Tln1 – Talin-1 in Mus musculus (entries 1 to 215 of 646)

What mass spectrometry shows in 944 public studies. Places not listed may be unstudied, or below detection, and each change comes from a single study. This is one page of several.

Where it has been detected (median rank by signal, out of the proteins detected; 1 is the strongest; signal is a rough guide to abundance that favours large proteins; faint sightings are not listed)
• liver endothelial cells [no. 5 of 4100 (1 study)]
• B16-F10 cells [no. 7 of 7400 (1 study)]
• lung tumor [no. 8 of 5500 (1 study)]
• liver sinusoidal endothelial cells [no. 9 of 6500 (1 study)]
• mesangial cells [no. 7 of 3500 (1 study)]
• glomeruli [no. 12 of 9700 (1 study)]
• blood progenitor cells [no. 12 of 8300 (1 study)]
• N9 microglia [no. 11 of 6300 (1 study)]
• dorsal root ganglion macrophages [no. 6 of 1900 (1 study)]
• cardiac endothelial cells [no. 7 of 2100 (1 study)]
• peritoneal exudate cells [no. 11 of 4700 (1 study)]
• B16 cells [no. 12 of 5600 (1 study)]
• preosteoclasts [no. 13 of 5600 (1 study)]
• blood basophils [no. 11 of 3700 (1 study)]
• preMegE bone marrow progenitors [no. 12 of 4200 (1 study)]
• alveolar type 2 cells [no. 12 of 3700 (1 study)]
• middle cerebral artery [no. 7 of 1100 (1 study)]
• Hoxb8-FL cells [no. 11 of 2600 (1 study)]
• bone marrow monocytes [no. 14 of 4100 (1 study)]
• glomerular endothelial cells [no. 14 of 4000 (1 study)]
• MutuDC cells [no. 18 of 6400 (1 study)]
• Ba/F3 cells [no. 16 of 4900 (3 studies, 5 to 23)]
• LLC cells [no. 17 of 5500 (1 study)]
• ML-1 cells [no. 20 of 7000 (1 study)]
• AML cells [no. 18 of 5600 (1 study)]
• reticulocytes [no. 11 of 2000 (1 study)]
• dendritic cells [no. 6 of 560 (1 study)]
• muscle satellite cells [no. 14 of 2700 (1 study)]
• activated CD4+ T cells [no. 20 of 4600 (2 studies, 19 to 20)]
• TtT/GF cells [no. 13 of 2000 (1 study)]
• forebrain [no. 26 of 7600 (1 study)]
• lung fibroblasts [no. 27 of 7100 (1 study)]
• peritoneal mast cells [no. 22 of 4700 (1 study)]
• lymph node T cells [no. 27 of 7000 (1 study)]
• skin fibroblasts [no. 24 of 5400 (1 study)]
• hepatocellular carcinoma tumor [no. 11 of 1100 (1 study)]
• lung neutrophils [no. 22 of 4000 (2 studies, 22 to 23)]
• naive CD4+ T cells [no. 22 of 3500 (4 studies, 4 to 48)]
• osteoclasts [no. 23 of 3400 (1 study)]
• small mesenteric artery [no. 13 of 1100 (1 study)]
• J774A.1 macrophages [no. 4 of 98 (1 study)]
• CLU177 cells [no. 28 of 4100 (1 study)]
• preCFU-E bone marrow progenitors [no. 30 of 4400 (1 study)]
• hematopoietic stem cells [no. 18 of 1500 (3 studies, 6 to 100)]
• B cells [no. 36 of 6000 (3 studies, 20 to 59)]
• Th2 cells [no. 40 of 7200 (2 studies, 35 to 46)]
• podocytes [no. 36 of 5500 (2 studies, 9 to 63)]
• myeloid-derived suppressor cells [no. 9 of 340 (1 study)]
• induced regulatory T cells [no. 30 of 3800 (1 study)]
• pericytes [no. 35 of 5000 (1 study)]
• aortic root [no. 25 of 2400 (1 study)]
• bone marrow neutrophils [no. 31 of 3700 (4 studies, 21 to 170)]
• RAW264.7 cells (Mus musculus with Streptococcus suis) [no. 28 of 2800 (1 study)]
• cecal submucosal edema [no. 24 of 2100 (1 study)]
• sublingual gland [no. 33 of 3900 (1 study)]
• fibroblasts [no. 43 of 6400 (2 studies, 15 to 71)]
• E0771 cells [no. 42 of 6000 (1 study)]
• T cells [no. 40 of 5100 (4 studies, 10 to 490)]
• spinal cord neural stem cells [no. 42 of 5400 (1 study)]
• embryo head [no. 50 of 7400 (1 study)]
• lineage-negative bone marrow cells [no. 37 of 4000 (1 study)]
• spleen [no. 47 of 6100 (13 studies, middle half 15 to 160)]
• lung [no. 44 of 5000 (22 studies, middle half 18 to 110)]
• monocytic MDSCs [no. 27 of 1900 (1 study)]
• MH22a cells [no. 50 of 6300 (1 study)]
• thoracic aorta [no. 43 of 4400 (2 studies, 16 to 70)]
• alveolar macrophages [no. 43 of 4000 (1 study)]
• fetal liver HSPCs [no. 42 of 3800 (1 study)]
• granulosa cells [no. 39 of 3200 (1 study)]
• cecum [no. 45 of 4200 (1 study)]
• synovial fluid [no. 31 of 2000 (1 study)]
• spleen B cells [no. 54 of 5900 (2 studies, 48 to 61)]
• bone marrow pro/pre-B cells [no. 49 of 4200 (1 study)]
• colon [no. 45 of 3300 (12 studies, middle half 42 to 170)]
• pulmonary artery smooth muscle cells [no. 37 of 2200 (1 study)]
• CD4+ T cells [no. 63 of 6100 (9 studies, middle half 19 to 190)]
• kidney glomerulus [no. 77 of 8800 (1 study)]
• KPK cells [no. 50 of 3700 (1 study)]
• RAW264.7 cells [no. 58 of 4900 (5 studies, 34 to 250)]
• naive CD8+ T cells [no. 59 of 4700 (2 studies, 21 to 97)]
• cortical astrocytes [no. 54 of 3900 (2 studies, 14 to 93)]
• diaphragm [no. 68 of 6100 (1 study)]
• submandibular gland [no. 54 of 3900 (1 study)]
• blood myeloid cells [no. 69 of 6000 (1 study)]
• kidney abscess (Mus musculus with Staphylococcus aureus) [no. 41 of 2100 (1 study)]
• intestinal smooth muscle [no. 28 of 960 (1 study)]
• bone marrow-derived macrophages [no. 54 of 3600 (13 studies, middle half 9 to 160)]
• LM3 cells [no. 69 of 5800 (1 study)]
• mast cells [no. 77 of 6600 (1 study)]
• CT26 cells [no. 44 of 2100 (1 study)]
• cytotoxic T cells [no. 83 of 6600 (5 studies, 49 to 100)]
• abscess interface (Mus musculus with Staphylococcus aureus) [no. 48 of 2200 (1 study)]
• glomerulus [no. 67 of 4200 (5 studies, 11 to 120)]
• bone marrow myeloid cells [no. 18 of 300 (1 study)]
• activated B cells [no. 94 of 7800 (2 studies, 33 to 160)]
• NSC-34 cells [no. 90 of 6300 (1 study)]
• aortic arch [no. 47 of 1700 (3 studies, 7 to 92)]
• heart endothelial cells [no. 33 of 820 (1 study)]
• LSK hematopoietic stem and progenitor cells [no. 45 of 1500 (1 study)]
• iKras PDAC cells [no. 83 of 5100 (1 study)]
• bone marrow inflammatory monocytes [no. 98 of 6700 (1 study)]
• peritoneal macrophages [no. 99 of 6800 (1 study)]
• NCU10K cells [no. 72 of 3600 (1 study)]
• Th17 cells [no. 82 of 4600 (2 studies, 10 to 150)]
• bone marrow-derived dendritic cells (Mus musculus with Murine coronavirus) [no. 61 of 2600 (1 study)]
• distal colon [no. 100 of 6000 (1 study)]
• spleen T cells [no. 79 of 3300 (1 study)]
• skeletal muscle endothelial cells [no. 39 of 810 (1 study)]
• colon epithelium (Mus musculus with Citrobacter rodentium) [no. 110 of 6300 (1 study)]
• splenic CD4+ T cells [no. 58 of 1700 (1 study)]
• activated splenocytes [no. 100 of 5000 (1 study)]
• aorta [no. 76 of 2800 (6 studies, 17 to 160)]
• MPC3 cells [no. 74 of 2500 (1 study)]
• lung endothelial cells [no. 45 of 900 (1 study)]
• T-cell blasts [no. 97 of 4100 (1 study)]
• macrophages [no. 110 of 5500 (2 studies, 97 to 130)]
• colon (Mus musculus with Citrobacter rodentium) [no. 110 of 4700 (1 study)]
• kidney (Mus musculus with Mouse kidney parvovirus) [no. 72 of 2100 (1 study)]
• cochlea [no. 58 of 1300 (1 study)]
• spinal cord stem cell cultures [no. 120 of 4900 (1 study)]
• proximal colon [no. 130 of 5900 (1 study)]
• bEnd.3 cells [no. 130 of 5300 (2 studies, 20 to 240)]
• bone marrow [no. 94 of 2600 (5 studies, 35 to 140)]
• kidney cortex [no. 78 of 1800 (1 study)]
• forearm bone [no. 150 of 6400 (1 study)]
• NIH-3T3 cells [no. 130 of 4300 (9 studies, middle half 95 to 380)]
• forepaw [no. 110 of 3500 (1 study)]
• reprogrammed hepatocytes [no. 120 of 3800 (1 study)]
• brain endothelial cells [no. 110 of 3100 (7 studies, 16 to 320)]
• immortalized macrophages [no. 120 of 3400 (2 studies, 39 to 190)]
• colon epithelial cells [no. 140 of 4700 (5 studies, 57 to 350)]
• leukemia stem cells [no. 170 of 6100 (2 studies, 71 to 260)]
• cortical thymic epithelial cells [no. 120 of 2900 (1 study)]
• KP-1 cells [no. 130 of 3600 (1 study)]
• peripheral nerve [no. 120 of 2900 (1 study)]
• gonadal white adipocytes [no. 200 of 7600 (1 study)]
• visceral adipose tissue [no. 180 of 6300 (2 studies)]
• pelvis [no. 180 of 6100 (1 study)]
• spinal cord macrophages [no. 220 of 8400 (1 study)]
• back skin [no. 140 of 3600 (1 study)]
• carotid artery [no. 42 of 300 (1 study)]
• ear dermis [no. 110 of 2000 (1 study)]
• natural killer cells [no. 170 of 4600 (2 studies, 38 to 300)]
• Hoxb8-derived macrophages [no. 180 of 5100 (2 studies, 120 to 230)]
• ovary [no. 210 of 6900 (2 studies, 55 to 360)]
• large intestine [no. 220 of 7300 (1 study)]
• lens fiber cells [no. 120 of 2300 (1 study)]
• epididymal white adipose tissue [no. 180 of 4800 (5 studies, 8 to 490)]
• primary myoblasts [no. 180 of 5000 (2 studies, 130 to 240)]
• C2C12 cells [no. 210 of 6100 (2 studies, 150 to 260)]
• subcutaneous adipose tissue [no. 210 of 6200 (2 studies, 200 to 220)]
• kidney [no. 180 of 4600 (29 studies, middle half 79 to 510)]
• cerebral microvessels [no. 130 of 2300 (1 study)]
• calvarial osteoblasts [no. 190 of 4800 (1 study)]
• stomach [no. 240 of 7700 (3 studies, 180 to 300)]
• type II pneumocytes [no. 110 of 1600 (1 study)]
• muscle [no. 160 of 3500 (3 studies, 87 to 300)]
• gastric epithelial cells [no. 190 of 4400 (1 study)]
• right atrium [no. 210 of 5500 (2 studies, 52 to 370)]
• PMJ2-R cells [no. 56 of 370 (1 study)]
• lung tumor-derived cells [no. 120 of 1800 (1 study)]
• bone marrow-derived macrophages (Mus musculus with Mycobacterium avium) [no. 140 of 2100 (1 study)]
• somites [no. 260 of 7500 (1 study)]
• superior mesenteric artery [no. 150 of 2400 (1 study)]
• ileum [no. 120 of 1600 (3 studies, 110 to 140)]
• anterior presomitic mesoderm [no. 260 of 7500 (1 study)]
• IMG microglial cells [no. 270 of 7700 (2 studies, 250 to 280)]
• kidney medullary cells [no. 200 of 4200 (1 study)]
• bone marrow-derived dendritic cells [no. 160 of 2900 (2 studies, 72 to 260)]
• calvaria [no. 210 of 4600 (1 study)]
• immortalized bone marrow-derived macrophages [no. 200 of 4400 (5 studies, 25 to 700)]
• tenocytes [no. 240 of 6200 (1 study)]
• pancreatic ductal adenocarcinoma xenograft (Homo sapiens with Mus musculus) [no. 160 of 2800 (1 study)]
• posterior presomitic mesoderm [no. 270 of 7400 (1 study)]
• embryonic fibroblasts [no. 230 of 4800 (26 studies, middle half 60 to 420)]
• back skin dermis [no. 140 of 1900 (1 study)]
• thalamus [no. 310 of 8800 (1 study)]
• lacrimal gland [no. 130 of 1500 (1 study)]
• Hoxb8-derived neutrophils [no. 210 of 3900 (1 study)]
• MC3T3 cells [no. 73 of 480 (1 study)]
• J774A.1 cells (Mus musculus with Mycobacterium smegmatis) [no. 67 of 390 (1 study)]
• muscle stem cells [no. 260 of 5900 (2 studies, 250 to 280)]
• splenic red pulp macrophages [no. 280 of 6400 (1 study)]
• trachea [no. 130 of 1300 (1 study)]
• CD8+ T cells [no. 300 of 6500 (15 studies, middle half 90 to 420)]
• head [no. 280 of 5800 (1 study)]
• seminal vesicle [no. 88 of 560 (1 study)]
• γδT17 cells [no. 290 of 6100 (1 study)]
• C2C12 myotubes [no. 230 of 3700 (4 studies, 170 to 540)]
• ileum (Mus musculus with Schistosoma mansoni) [no. 120 of 1100 (1 study)]
• cultured microglia [no. 330 of 7000 (1 study)]
• cortical cultures [no. 260 of 4200 (1 study)]
• cortical projection neurons [no. 150 of 1400 (1 study)]
• spermatogonia [no. 320 of 5900 (2 studies, 210 to 430)]
• testis [no. 320 of 5500 (8 studies, middle half 200 to 660)]
• tendon [no. 230 of 3000 (2 studies, 130 to 340)]
• midbrain [no. 310 of 5100 (1 study)]
• spermatocytes [no. 360 of 7000 (1 study)]
• thymus [no. 390 of 7800 (3 studies, 33 to 410)]
• left atrium [no. 330 of 5300 (2 studies, 100 to 550)]
• dorsal root ganglion [no. 410 of 7900 (3 studies, 37 to 720)]
• tail tendon [no. 220 of 2300 (1 study)]
• heart left ventricle [no. 240 of 2500 (8 studies, middle half 120 to 340)]
• flexor digitorum brevis muscle [no. 190 of 1700 (1 study)]
• cortical neurons (Mus musculus with West Nile virus) [no. 330 of 4800 (1 study)]
• circle of Willis [no. 300 of 4000 (1 study)]
• cardiac outflow tract [no. 380 of 6200 (1 study)]
• lens [no. 260 of 3100 (2 studies)]
• intestinal crypt (Paneth cell-enriched) [no. 150 of 1000 (1 study)]
• intestinal villus [no. 150 of 1000 (1 study)]
• microglia [no. 360 of 5600 (10 studies, middle half 210 to 510)]
• heart [no. 280 of 3400 (38 studies, middle half 130 to 540)]
• hippocampal slice culture [no. 200 of 1800 (1 study)]
• Y1 cells [no. 290 of 3400 (1 study)]
• bone marrow stromal cells [no. 140 of 800 (1 study)]